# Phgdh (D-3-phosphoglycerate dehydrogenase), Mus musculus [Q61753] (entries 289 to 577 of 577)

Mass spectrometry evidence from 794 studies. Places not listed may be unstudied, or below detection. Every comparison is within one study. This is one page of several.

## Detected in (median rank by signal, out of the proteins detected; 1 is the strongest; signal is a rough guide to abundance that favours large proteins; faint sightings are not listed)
- kidney — no. 1600 of 5200 (21 studies, middle half 1000 to 2200)
- colon secretory progenitor cells — no. 750 of 1100 (1 study)
- bone marrow-derived macrophages (Mus musculus with Mycobacterium avium) — no. 1000 of 2100 (1 study)
- colon absorptive progenitor cells — no. 920 of 1600 (1 study)
- kidney (Mus musculus with Mouse kidney parvovirus) — no. 1000 of 2100 (1 study)
- neural retina — no. 1800 of 6200 (2 studies, 1000 to 2600)
- colon epithelium (Mus musculus with Citrobacter rodentium) — no. 1900 of 6300 (1 study)
- back skin dermis — no. 1000 of 1900 (1 study)
- kidney cortex — no. 1000 of 1800 (1 study)
- round spermatids — no. 1900 of 6100 (2 studies, 1800 to 1900)
- lung — no. 1800 of 5800 (17 studies, middle half 1600 to 1900)
- kidney tubules — no. 1900 of 6100 (2 studies, 1800 to 2100)
- skeletal muscle — no. 1500 of 3800 (7 studies, 960 to 2500)
- aorta — no. 1700 of 4400 (3 studies, 1200 to 1700)
- colon epithelial cells — no. 1800 of 4700 (5 studies, 52 to 2000)
- glomerulus — no. 1700 of 4200 (5 studies, 630 to 3700)
- soleus muscle — no. 1800 of 4500 (4 studies, 1300 to 3200)
- hippocampal graft (Homo sapiens with Mus musculus) — no. 2400 of 7600 (1 study)
- retina — no. 1900 of 4500 (9 studies, middle half 1400 to 2500)
- heart left ventricle — no. 1800 of 4000 (2 studies, 1300 to 2300)
- cecal contents (microbial community with Mus musculus) — no. 1200 of 1800 (1 study)
- small intestine — no. 2300 of 6000 (2 studies, 2000 to 2500)
- cerebrospinal fluid — no. 1300 of 1900 (2 studies, 1200 to 1300)
- cerebral microvessels — no. 1400 of 2300 (1 study)
- cultured hippocampal neurons — no. 2100 of 4400 (1 study)
- right atrium — no. 2400 of 5500 (2 studies, 2200 to 2500)
- small intestine epithelium — no. 2200 of 4200 (2 studies, 1800 to 2500)
- left atrium — no. 2500 of 5300 (2 studies, 2400 to 2600)
- gastrocnemius muscle — no. 2400 of 4700 (2 studies, 2100 to 2700)
- liver — no. 2900 of 6500 (23 studies, middle half 1600 to 4200)
- left ventricle — no. 2700 of 4900 (1 study)
- alveolar type 2 cells — no. 2500 of 3700 (1 study)
- heart — no. 2800 of 4800 (8 studies, middle half 2200 to 3100)
- right ventricle — no. 2900 of 5100 (1 study)
- glomeruli — no. 4600 of 9700 (1 study)
- mammary xenograft tumor (Homo sapiens with Mus musculus) — no. 4700 of 8100 (1 study)
- kidney glomerulus — no. 6000 of 8800 (1 study)

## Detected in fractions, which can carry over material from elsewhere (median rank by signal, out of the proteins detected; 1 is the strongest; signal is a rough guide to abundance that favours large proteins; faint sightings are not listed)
- E0771 LM2 cells, plasma membrane — no. 37 of 3300 (1 study)
- iKras PDAC cells, OOPS organic phase — no. 55 of 2600 (1 study)
- GT1-7 cells, light organelle pellet — no. 66 of 3500 (1 study)
- C2C12 cells, cytoplasm — no. 98 of 6900 (1 study)
- embryonic fibroblasts, cytoplasm — no. 67 of 2000 (1 study)
- GT1-7 cells, mitochondria — no. 100 of 3400 (1 study)
- hepatic stellate cells, cytosol — no. 99 of 3100 (1 study)
- small intestinal epithelial cells, cytosol — no. 130 of 4900 (1 study)
- Renca cells, extracellular vesicles — no. 54 of 840 (1 study)
- bone marrow, cytoplasm — no. 170 of 7300 (1 study)
- Neuro-2a cells, soluble fraction — no. 72 of 1300 (1 study)
- embryonic stem cells, acid-extracted histones — no. 33 of 260 (1 study)
- cancer-associated fibroblasts, culture medium — no. 120 of 3400 (1 study)
- 4T1 cells, small extracellular vesicles — no. 140 of 3300 (2 studies, 97 to 180)
- MH-S cells, extracellular vesicles — no. 160 of 4300 (1 study)
- lens, membranes — no. 49 of 330 (1 study)
- RAW264.7 cells, phagosomes — no. 160 of 2800 (1 study)
- T-cell blasts, T-cell immunological synaptosomes — no. 180 of 3300 (1 study)
- stem cells, chromatin — no. 210 of 4300 (1 study)
- 4T1 cells, extracellular vesicles — no. 110 of 1100 (1 study)
- 4T1 cells, big extracellular vesicles — no. 81 of 620 (1 study)
- induced regulatory T cells, cell surface — no. 160 of 2400 (1 study)
- iKras PDAC cells, RNA-bound proteins (OOPS interface) — no. 160 of 2200 (1 study)
- hippocampus, cytosol — no. 300 of 7800 (1 study)
- astrocytes, culture medium — no. 210 of 3400 (1 study)
- mesothelial cells, cytosol — no. 240 of 4200 (1 study)
- bone marrow neutrophils, neutrophil extracellular traps — no. 270 of 4600 (1 study)
- cultured cancer cell lines, extracellular vesicles — no. 150 of 1400 (1 study)
- MC38 cells, culture medium — no. 180 of 1800 (1 study)
- RAW264.7 cells, culture medium — no. 110 of 680 (1 study)
- hippocampus, soluble fraction — no. 170 of 1500 (1 study)
- embryonic fibroblasts, membranes — no. 280 of 3700 (1 study)
- frontal cortex, synaptosomes — no. 260 of 3000 (1 study)
- embryonic stem cells, cytosol — no. 270 of 3300 (1 study)
- epiblast stem cells, chromatin — no. 300 of 4000 (1 study)
- cerebral cortex, cytosol — no. 430 of 8200 (1 study)
- dermal microvascular endothelial cells, extracellular vesicles — no. 280 of 3300 (1 study)
- embryonic fibroblasts, culture medium — no. 160 of 1000 (1 study)
- C2C12 cells, extracellular vesicles — no. 110 of 540 (1 study)
- Melan-A cells, extracellular vesicles — no. 140 of 830 (1 study)
- mouse embryonic fibroblasts, extracellular vesicles — no. 99 of 380 (1 study)
- RAW264.7 osteoclast-like cells, extracellular vesicles — no. 130 of 610 (1 study)
- brain and spinal cord, myelin — no. 340 of 4400 (1 study)
- bone marrow neutrophils, neutrophil extracellular traps (Mus musculus with SFTS virus) — no. 340 of 4200 (1 study)
- brain, synaptoneurosomes — no. 350 of 4300 (1 study)
- TKE2 cells, extracellular vesicles — no. 180 of 1200 (1 study)
- pancreatic cancer cell lines, culture medium — no. 140 of 650 (1 study)
- pancreas, soluble fraction — no. 350 of 4000 (1 study)
- M1 myeloid leukemia cells, cell surface — no. 160 of 800 (1 study)
- primary myoblasts, cytoplasm — no. 360 of 3800 (1 study)
- bone marrow c-Kit+ cells, culture medium — no. 190 of 1000 (1 study)
- testis, 80S ribosomes — no. 220 of 1400 (1 study)
- T-cell blasts, exosomes — no. 360 of 3100 (1 study)
- MIN6 cells, culture medium — no. 210 of 1100 (1 study)
- cerebral cortex, synaptosomes — no. 520 of 6400 (2 studies, 510 to 530)
- cytotoxic T cells, extracellular vesicles — no. 220 of 1100 (2 studies, 120 to 320)
- hippocampus, P2 membrane fraction — no. 370 of 2900 (1 study)
- brain, extracellular vesicles — no. 270 of 1500 (2 studies, 120 to 420)
- B16-F10 cells, extracellular vesicles — no. 260 of 1400 (2 studies, 180 to 350)
- pancreatic cancer cells, culture medium — no. 380 of 2800 (1 study)
- cerebellar neurons, axons — no. 240 of 1100 (1 study)
- brain endothelial cells, extracellular vesicles — no. 520 of 4900 (1 study)
- cerebral cortex, synaptoneurosomes — no. 560 of 5500 (2 studies, 480 to 640)
- Neuro-2a cells, insoluble fraction — no. 220 of 800 (1 study)
- MC3T3-E1 osteoblasts, extracellular vesicles — no. 200 of 650 (1 study)
- cerebral cortex, synaptic fraction — no. 320 of 1700 (1 study)
- brain microvessels, microvascular fragments — no. 750 of 9100 (1 study)
- hippocampus, synaptosomes — no. 500 of 3900 (6 studies, 330 to 620)
- small intestine, extracellular vesicles — no. 250 of 900 (1 study)
- striatum synaptosomes, synaptosomes — no. 420 of 2500 (1 study)
- small intestinal epithelial cells, membranes — no. 670 of 6400 (1 study)
- pancreas, extracellular matrix-enriched fraction — no. 300 of 1200 (1 study)
- cerebellum, synaptic membranes — no. 500 of 3000 (1 study)
- 3T3-J2 fibroblasts, culture medium — no. 300 of 1100 (1 study)
- bone marrow, membranes — no. 860 of 8500 (1 study)
- brain, mitochondria — no. 450 of 2400 (3 studies, 440 to 690)
- 9091 pancreatic cancer cells, culture medium — no. 490 of 2700 (1 study)
- SCLC cells, extracellular vesicles — no. 450 of 2300 (1 study)
- brain, membranes — no. 600 of 3900 (3 studies, 550 to 740)
- spinal cord, insoluble fraction — no. 580 of 3800 (1 study)
- early differentiated embryonic stem cells, chromatin — no. 640 of 4200 (1 study)
- synaptosomes — no. 480 of 2300 (2 studies, 440 to 520)
- inferior colliculus, synaptosome-enriched P2 fraction — no. 700 of 4700 (1 study)
- brain, synaptosomes — no. 450 of 1800 (1 study)
- hepatic stellate cells, membranes — no. 680 of 3900 (1 study)
- gonadal white adipocytes, culture medium — no. 920 of 6900 (1 study)
- intestinal organoids, mitochondria — no. 580 of 2700 (1 study)
- brain, synaptic vesicles — no. 630 of 3100 (1 study)
- reprogrammed hepatocytes, culture medium — no. 470 of 1700 (1 study)
- Engelbreth-Holm-Swarm sarcoma, extracellular matrix — no. 460 of 1600 (1 study)
- hippocampus, FACS-sorted mossy fiber synaptosomes — no. 570 of 2400 (1 study)
- cortical cultures, culture medium — no. 580 of 2500 (1 study)
- mesothelial cells, membranes — no. 970 of 6000 (1 study)
- 8661 pancreatic cancer cells, culture medium — no. 660 of 2600 (1 study)
- cortical neurons, membranes — no. 570 of 1900 (1 study)
- striatum, synaptic membranes — no. 680 of 2700 (2 studies, 660 to 690)
- hippocampus, synaptic membranes — no. 740 of 2900 (1 study)
- striatum, synaptosomes — no. 1200 of 7800 (1 study)
- embryonic stem cells, chromatin — no. 850 of 3500 (3 studies, 820 to 1700)
- embryonic stem cells, nucleus — no. 930 of 4200 (1 study)
- C2C12 cells, nucleus — no. 1200 of 5800 (1 study)
- lung, nuclear extract — no. 1400 of 7400 (1 study)
- kidney, nuclear extract — no. 1700 of 7200 (1 study)
- pluripotent stem cells, chromatin — no. 1500 of 5600 (1 study)

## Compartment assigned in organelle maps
- cytosol — kidney, E14TG2a cells, RAW264.7 cells

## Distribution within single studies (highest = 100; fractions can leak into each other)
- blastocyst 100, morula 64, 8-cell embryo 16, 4-cell embryo 12
- brain 100, kidney 16, liver 10
- thymus 100, spleen 33, lung 18, kidney 1
- blastocyst 100, morula 81, 8-cell embryo 52, 4-cell embryo 22, down to late 1-cell embryo 16
- BV-2 cells 100, microglia 48, cultured microglia 20
- brain 100, kidney 21, liver 20
- gonadal adipose tissue 100, subcutaneous white adipose tissue 55, brain 44, bone marrow 27, down to liver 2
- fractions of neural stem cells: cytosol 100, whole 62, nucleus 10
- fractions of 4T1 cells: large extracellular vesicles 100, small extracellular vesicles 84, blebbisomes 81, 2800 g pellet 63, down to motile vesicles 16

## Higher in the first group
- mouse oocytes and preimplantation embryos | 8-cell embryo vs 4-cell embryo | 2.2x (n=3)
- aorta segments of adult male Ldlr-/- mice | angiotensin II infusion vs saline | 2x (n=48)
- primary B cells from mouse lymph nodes, activated in culture | LPS + IL-4 stimulation vs naive | 1.5x (n=3)
- primary B cells from mouse lymph nodes | activated vs naive | 1.7x (n=3)
- CD19+ B cells sorted from lymph nodes of adult C57BL/6 mice | LPS and IL-4 (24 h) vs naive | 1.8x (n=3)
- splenic CD23+ B cells from mice, purified and stimulated in vitro | TLR9 ligand added vs none, in wild-type B cells stimulated with anti-IgM and anti-CD40 | 1.4x (n=4)
- splenic CD23+ B cells from mice, purified and stimulated in vitro | TLR9 ligand added vs none, in Rock1 knockout B cells stimulated with anti-IgM and anti-CD40 | 1.5x (n=4)
- B cells purified from lymph nodes of adult C57BL/6 mice | anti-IgM (40 h) vs naive | 1.9x (n=3)
- B cells purified from lymph nodes of adult C57BL/6 mice | anti-IgM + anti-CD40 (40 h) vs naive | 2x (n=3)
- B cells purified from lymph nodes of adult C57BL/6 mice | anti-IgM + anti-CD40 + IL-4 (40 h) vs naive | 2.2x (n=3)
- B cells purified from lymph nodes of adult C57BL/6 mice | anti-IgM + IL-4 (40 h) vs naive | 1.8x (n=3)
- blastocysts from C57BL/6J female x PWK/PhJ male mice, cultured in vitro from 8-cell embryos vs full-grown oocytes of C57BL/6J female mice | blastocyst vs full-grown oocyte | 140x (n=2)
- brown adipose tissue of adult mice | germline Ucp1 knockout vs wild type | 1.6x (n=8)
- interscapular brown adipose tissue of mice | high-fat diet vs normal chow diet | 2.1x (n=4)
- brown adipose tissue of mice | Emc3 knockout vs floxed control | 4.2x (n=3)
- naive CD4 T cells sorted from lymph nodes of mice | Cct8 knockout vs wild type, resting | 1.6x (n=3)
- naive CD4 T cells sorted from lymph nodes of mice | 24 h anti-CD3/CD28 activation vs resting, wild type | 2.6x (n=3)
- EpCAM+ colonic epithelial cells sorted from distal colon of C57BL/6 mice | wild-type C. rodentium-attached cells (6 dpi) vs uninfected | 1.4x (n=3)
- mouse embryonic fibroblasts and early iPSC colonies during reprogramming with Yamanaka factors | day 3 vs day 0 of reprogramming, CYLD-deficient | 2x (n=3)
- mouse embryonic stem cells (E14TG2a) differentiated towards epiblast-like cells | 72 h of epiblast-like cell induction vs untreated | 2.5x (n=4)
- mouse E14Tg2a embryonic stem cells | serum/LIF steady state vs 2iL ground state | 1.9x (n=3)
- mouse E14Tg2a embryonic stem cells | epiblast-like stem cells (72 h) vs 2iL ground state | 1.7x (n=3)
- mouse E14Tg2a embryonic stem cells | 2iL to serum/LIF for 7 days vs 2iL | 1.6x (n=3)
- mouse E14Tg2a embryonic stem cells | CHIR99021 only (PD0325901 withdrawn) for 3 days vs 2iL | 1.7x (n=3)
- mouse EPP2 pancreatic cancer cells with doxycycline-induced Cas9 | Ctu1 knockout vs control, both with 50 nM rapamycin | 1.7x (n=5)
- mouse EPP2 pancreatic cancer cells with doxycycline-induced Cas9 | Elp3 knockout vs control, both with 50 nM rapamycin | 1.6x (n=5)
- heart tissue of mice | heterozygous Chchd10 mutant knock-in vs wild type | 2x (n=4)
- heart of young mice | cardiac-specific Cox10 knockout vs wild type | 4.1x (n=5)
- NP-40 soluble fraction of left ventricles of 14-17 week old mice | Rbm20 R636Q knock-in vs wild type | 1.6x (n=6)
- left ventricular heart tissue of mice with cardiomyocyte-selective Rhot1/2 deletion or controls | cardiomyocyte Rhot1/2 knockout vs control, at 1 day of age | 2.5x (n=6)
- left ventricular heart tissue of mice with cardiomyocyte-selective Rhot1/2 deletion or controls | cardiomyocyte Rhot1/2 knockout vs control, at 4 weeks of age | 1.4x (n=6)
- intestinal crypts from 100-day-old Apc+/Min mice | Stard7 intestinal epithelial knockout vs Stard7 floxed control, in Apc+/Min mice | 1.9x (n=5)
- intestinal crypts from adult Apc wild-type mice | Stard7 intestinal epithelial knockout vs Stard7 floxed control, in Apc wild-type mice | 3.1x (n=5)
- intestinal epithelial cells isolated from the colon of mice | wild-type Citrobacter rodentium infection vs uninfected | 1.6x (n=2)
- isolated glomeruli of mice | anti-THSD7A IgG vs control IgG, in wild-type mice | 1.6x (n=7)
- left ventricle of adult mice | high-fat diet, L-NAME and chronic hypoxia vs standard chow diet | 2.9x (n=5)
- liver of mice | CDAHFD vs regular chow | 2.2x (n=6)
- liver of male C57BL/6 mice | CCl4 vs olive oil control | 2.1x (n=3)
- liver of LAP-tTA/tetO-MYC mice | MYC-driven hepatocellular carcinoma (MYC on) vs normal liver (MYC off) | 21x (n=9)
- livers of adult female mice after 24 h fasting | hepatocyte Tsc1 knockout with RagA GTP vs wild type | 1.7x (n=4)
- liver of mice | liver-specific Lonp1 knockout vs wild type | 9.4x (n=3)
- cytoplasmic fraction of livers from 3-month-old C57BL/6 mice | hepatocyte-specific Atg7 knockout vs control | 10x
- cytoplasmic fraction of livers from 3-month-old C57BL/6 mice | hepatocyte Atg7 knockout with p62 S351A vs control | 11x
- allograft tumors of mouse melanoma cells grown in C57BL/6 mice | Ndufs4 knockout vs non-targeting control | 1.3x (n=4)
- oocyte-like cells (mini-oocytes) induced in culture from mouse embryonic stem cells vs fully grown oocytes collected from ovaries of mice | 4F mini-oocytes (day 21) vs in vivo fully grown oocytes | 7.6x (n=3)
- oocyte-like cells (mini-oocytes) induced in culture from mouse embryonic stem cells vs fully grown oocytes collected from ovaries of mice | 8F mini-oocytes (day 21) vs in vivo fully grown oocytes | 7.2x (n=3)
- purified monocytic myeloid-derived suppressor cells differentiated ex vivo from bone marrow of C57BL/6 mice vs ex vivo differentiated bone marrow-derived myeloid cells of C57BL/6 mice cultured in B16F0-MCSF conditioned medium | monocytic MDSC vs TAM | 3x (n=3)
- mouse oocytes and pre-implantation embryos, zona pellucida removed | morula vs 8-cell embryo | 4x (n=2)
- mouse oocytes and preimplantation embryos | morula vs 8-cell embryo | 1.5x (n=3)
- naive CD4+ T cells purified from spleens of mice | 24 h activation with anti-CD3/CD28 vs resting, young mice | 2.1x (n=3)
- pancreatic islets of female mice | beta-cell Vps41 knockout vs floxed control | 2.2x (n=3)
- YFP-high sorted Purkinje neurons of mice | Mfn2 knockout vs control, at 8 weeks | 1.6x (n=3)
- serum-free conditioned medium of mouse RAW264.7 macrophage cells | DMXAA (4 h) vs DMSO | 2.2x (n=3)
- retinas of young adult C57BL/6J mice raised in the dark until P28 then in cyclic light | rd10 retinal degeneration vs wild type | quantified only in rd10 (n=6)
- right ventricle of mice | Pkp2 conditional knockout vs control | 1.7x (n=5)
- right ventricle of adult mice | high-fat diet, L-NAME and chronic hypoxia vs standard chow diet | 2.5x (n=4)
- sorted male germ cells from mouse testis | round spermatids vs late diplotene spermatocytes | 1.8x (n=3)
- skeletal muscle of C57BL/6N mice | CAG-TFAM overexpression vs control | 2.1x (n=4)
- back skin of adult mice | imiquimod with vehicle gel vs vehicle gel only | 1.6x (n=6)
- flow-sorted splenic CD4+ T cells from Plasmodium chabaudi-infected mice at day 6 of infection | activated (CD11a-positive) vs control (CD11a-negative) CD4+ T cells, in P2rx7 knockout mice | 1.8x (n=3)
- tears of adult female mice | corneal abrasion (18 h) vs basal, in Pax6+/+ mice | 3.2x (n=5)
- tears of adult male mice | corneal abrasion (18 h) vs basal, in Pax6+/+ mice | 2.1x (n=5)

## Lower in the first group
- conditioned medium of lethally irradiated mouse 3T3-J2 fibroblast feeder cells | low-quality vs standard-quality feeder layer, medium at 6 h | 1.6x (n=3)
- aorta arch of adult male Ldlr-/- mice | high-fat diet vs normal chow diet | 1.9x (n=5)
- primary B cells from mouse lymph nodes, activated in culture | rapamycin vs no rapamycin, both with anti-IgM + anti-CD40 + IL-4 | 1.8x (n=3)
- C2C12 mouse myoblast cells | Zbed6 knockout vs wild type | 1.8x
- primary CD4+ T cells from mice transduced with an empty vector | CD3/CD28 activation for 48 h vs non-stimulated, empty vector | 1.6x (n=4)
- cecum of adult female C57BL/6J mice | germ-free vs conventional microbiota | 2.4x (n=7)
- mouse embryonic fibroblasts and early iPSC colonies during reprogramming with Yamanaka factors | CYLD-deficient vs wild-type, day 3 of reprogramming | 1.6x (n=3)
- mouse embryonic fibroblasts and early iPSC colonies during reprogramming with Yamanaka factors | CYLD-deficient vs wild-type, day 4 of reprogramming | 1.5x (n=3)
- mouse E14 embryonic stem cells | mTOR inhibitor (24 h) vs untreated | 1.7x (n=3)
- mouse E14 embryonic stem cells | mTOR inhibitor (48 h) vs untreated | 2.1x (n=3)
- epididymal visceral white adipose tissue of mice | 8 weeks high-fat diet vs 8 weeks regular chow | 24x (n=5)
- epididymal visceral white adipose tissue of mice | 4 weeks high-fat diet then 4 weeks chow vs 8 weeks regular chow | 8.4x (n=5)
- mouse embryonic stem cell-derived gastruloids | 48 h vs 0 h | 1.7x (n=3)
- medium conditioned for 24 h by gonadal white adipose tissue adipocytes from high-fat-diet-fed mice | medium from Atg7 knockout adipocytes vs medium from wild type adipocytes, both on high-fat diet | 2.4x (n=4)
- primary hepatocytes isolated from mouse liver, cultured | Lrrc58 siRNA B vs scramble siRNA | 1.3x (n=5)
- neutrophils differentiated from mouse Hoxb8 cells for 4 days vs mouse Hoxb8 cell-derived progenitors, before differentiation | day 4 neutrophils vs day 0 progenitors, control cells | 2.8x (n=3)
- mini-gut organoids grown from mouse Lgr5+ intestinal stem cells in Matrigel | differentiated enterocyte-like state (Wnt inhibition with IWP-2) vs crypt-like state (Wnt stimulation with CHIR99021) | 1.6x (n=3)
- mini-gut organoids grown in Matrigel from mouse Lgr5+ intestinal stem cells | differentiated (Wnt inhibition, IWP-2) vs crypt-like (Wnt stimulation, CHIR99021) | 1.6x (n=3)
- small intestinal organoids from VillinCreER T2 Cdk8 flox/flox Cdk19 knockout mice | 4-OHT-induced Cdk8 deletion (Cdk8/19 knockout) vs ethanol vehicle | 1.6x (n=3)
- extracellular vesicles from J774 mouse macrophage cultures | Coxiella burnetii infection vs uninfected | 1.5x
- kidney of C57BL/6J mice | 4 weeks vs 1 week of age | 4.2x (n=10)
- liver of C57BL/6J mice | 4 weeks vs 1 week of age | 21x (n=10)
- cytoplasmic fraction of livers from 3-month-old C57BL/6 mice | p62 T352A knock-in vs p62 wild type, both with hepatocyte Atg7 knockout | 2.5x
- quiescent primary lung fibroblasts from mice, grown to confluence in culture | 450 mOsm/l medium vs 350 mOsm/l control, both at 37 °C | 1.6x (n=2)
- mouse lung tumor-derived cells expressing Eml4-Alk variant 3 | lorlatinib vs DMSO | 1.6x (n=4)
- cultured primary mouse mast cells | IgE and IL-33 vs untreated | 2.5x (n=4)
- cultured primary mouse mast cells | IgE, IL-4 and IL-33 vs untreated | 1.8x (n=4)
- FACS-sorted muscle stem cells (satellite cells) from hindlimb muscle of mice | geriatric vs young | 2.8x (n=5)
- neocortex lysate of CD-1 mice | P0 vs E17 | 1.7x (n=3)
- NIH3T3 mouse fibroblast stable clones expressing human Erk1 | Erk1 R84H vs wild-type Erk1, day 1 | 1.6x (n=3)
- NIH3T3 mouse fibroblast stable clones expressing human Erk1 | Erk1 R84H vs wild-type Erk1, day 3 | 1.5x (n=3)
- oocytes isolated from mouse ovaries | postnatal day 10 vs day 5 | 1.7x (n=6)
- oocytes isolated from mouse ovaries | postnatal day 15 vs day 10 | 2x (n=6)
- oocytes isolated from mouse ovaries | postnatal day 21 vs day 15 | 2.6x (n=6)
- primary myoblasts isolated from mouse gastrocnemius muscle and expanded in culture | ERK inhibitor (24 h) vs DMSO | 2.1x (n=3)
- sorted male germ cells from mouse testis | zygotene vs leptotene spermatocytes | 1.6x (n=3)
- subcutaneous white adipose tissue of male C57BL/6J mice | cold (5 °C) vs thermoneutral (30 °C), 3 weeks | 2.5x (n=5)

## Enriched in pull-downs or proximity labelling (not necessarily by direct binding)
- streptavidin pull-downs of biotinylated proteins from BV-2 mouse microglia expressing TurboID alone vs streptavidin pull-downs of biotinylated proteins from untransduced BV-2 mouse microglia | TurboID-expressing cells vs untransduced cells, both with biotin and PBS | 2.3x (n=3)
- anti-AP-2 alpha and control IgG immunoprecipitates from cerebellum of 8-week-old wild-type mice | AP-2 alpha immunoprecipitation vs control IgG immunoprecipitation | quantified only in AP-2 alpha IP (n=4)
- anti-FLAG pull-downs from mouse embryonic fibroblasts | HDAC1-FLAG pull-down vs control pull-down | 7.9x (n=4)
- benzonase-treated chromatin immunoprecipitates from formaldehyde-crosslinked liver of C57BL/6N mice | BMAL1 pull-down vs IgG control, with benzonase | 2.2x (n=4)

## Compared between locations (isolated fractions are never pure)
- extracellular vesicles from mouse 4T1 breast cancer cells | MoVes vs small EVs | 4.6x lower (n=3)
- extracellular vesicles from mouse 4T1 breast cancer cells | MoVes vs large EVs | 7.2x lower (n=3)
- Mus musculus brain | MDVs vs parental mitochondria, PINK1 wild-type | 5.8x lower (n=3)
- Mus musculus brain | pericentric heterochromatin vs whole nuclei, brain | quantified only in brain nuclei (n=3)
- Mus musculus | brain capillary fraction vs whole brain lysate | 11x lower (n=4)
- Mus musculus | isolated brain endothelial cells vs full brain tissue | 4x lower (n=4)
- Mus musculus | GFP-positive interneurons vs GFP-negative cells, both from sham mice | 1.7x lower (n=6)
- Mus musculus | GFP-positive interneurons vs GFP-negative cells, both sham | 2x lower (n=6)
- Mus musculus | dentate gyrus granule cells vs CA pyramidal cells | 1.6x higher (n=2)
- FACS-sorted cells from mouse embryonic stem cell-derived gastruloids | BFP-positive vs reporter-negative cells | 1.9x lower (n=3)
- Mus musculus | kidney vs brain | 6.2x lower (n=2)
- Mus musculus | kidney vs brain | 4.8x lower (n=2)
- Mus musculus nuclear extract | kidney vs liver, ZT4 | 14x higher (n=3)
- Mus musculus nuclear extract | kidney vs liver, ZT7 | 16x higher (n=3)
- Mus musculus nuclear extract | kidney vs liver, ZT10 | 3.6x higher (n=3)
- Mus musculus | abscess vs cortex, 4 days post infection | 2.6x higher (n=3)
- Mus musculus | Lgr5-high cells vs Lgr5-low cells | 1.6x higher (n=12)
- Mus musculus | liver vs brain | 10x lower (n=2)
- Mus musculus | liver vs brain | 5x lower (n=2)
- Mus musculus | lung vs kidney | 21x higher (n=3)
- Mus musculus nuclear extract | lung vs liver, ZT7 | 8.5x higher (n=3)
- Mus musculus nuclear extract | lung vs liver, ZT10 | 2x higher (n=3)
- mouse neural stem cells | nucleus vs whole cell input | 5.8x lower (n=4)
- mouse neural stem cells | nucleus vs cytosol | 9.5x lower (n=4)
- Mus musculus | sorted mast cells vs total peritoneal exudate cells | 2.5x lower (n=6)
- Mus musculus | pDC vs cDC1 | 2.1x higher (n=4)
- Mus musculus | pDC vs cDC2 | 1.6x higher (n=4)
- heart tissue of mice | right atrium vs right ventricle | 1.7x higher (n=3)
- Mus musculus | epithelial cell-enriched fraction vs whole jejunum tissue | 2.6x lower (n=9)
- soleus muscle of mice, dissected into parts | tendon vs central muscle | 22x higher (n=4)
- soleus muscle of mice, dissected into parts | tendon vs muscle-tendon junction | 9.5x higher (n=4)
- Mus musculus | thymus vs spleen | 2.4x higher (n=3)

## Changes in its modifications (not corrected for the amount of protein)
- S287 phosphorylation (Q61753): ULK1/ULK2 double knockout mouse embryonic fibroblasts | HBSS starvation (1 h) vs fed DMEM, in ULK1-re-expressing cells | 1.7x higher (n=5)
- S287 phosphorylation (Q61753): ULK1/ULK2 double knockout mouse embryonic fibroblasts | human ULK1 re-expression vs vector control, both starved in HBSS | 7.3x higher (n=5)
- S326 phosphorylation (Q61753): ULK1/ULK2 double knockout mouse embryonic fibroblasts | HBSS starvation (1 h) vs fed DMEM, in ULK1-re-expressing cells | 2x higher (n=5)